## Swip-1 (EF-hand domain-containing protein D2 homolog) in Drosophila melanogaster [Q9VJ26]

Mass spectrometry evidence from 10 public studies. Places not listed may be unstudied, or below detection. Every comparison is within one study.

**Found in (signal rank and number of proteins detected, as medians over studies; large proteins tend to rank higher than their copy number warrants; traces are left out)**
S2R+ cells; rank 1100 of 4200 (1 study)
preblastoderm embryo extract; rank 860 of 2500 (1 study)
prepupa; rank 2100 of 6900 (1 study)
larva; rank 2300 of 5100 (2 studies, 1500 to 3000)
testis; rank 3100 of 5700 (1 study)
head; rank 3100 of 5300 (3 studies, 2000 to 3600)

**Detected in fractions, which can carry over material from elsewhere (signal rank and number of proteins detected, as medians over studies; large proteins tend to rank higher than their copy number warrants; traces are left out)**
L2-4 cells, chromatin; rank 160 of 3400 (1 study)
L2-4 cells, cytoplasm; rank 200 of 3300 (1 study)
L2-4 cells, final pellet; rank 200 of 3300 (1 study)
L2-4 cells, membranes; rank 230 of 3900 (1 study)
L2-4 cells, soluble nuclear extract; rank 270 of 3800 (1 study)
Kc167 cells, nucleus; rank 1000 of 3600 (1 study)

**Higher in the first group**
POLγ exonuclease-deficient mtDNA mutator vs tamas wild-type control, in fat body of third instar Drosophila melanogaster larvae: 1.9-fold (n=4)
POLγ exonuclease-deficient mtDNA mutator vs tamas wild-type control, in whole third instar Drosophila melanogaster larvae: 1.6-fold (n=4)

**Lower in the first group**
heterozygous atg2 mutation vs mtDNA mutator alone, in whole third instar Drosophila melanogaster larvae: 1.6-fold (n=4)
heterozygous dilp1 mutation vs mtDNA mutator alone, in whole third instar Drosophila melanogaster larvae: 1.6-fold (n=4)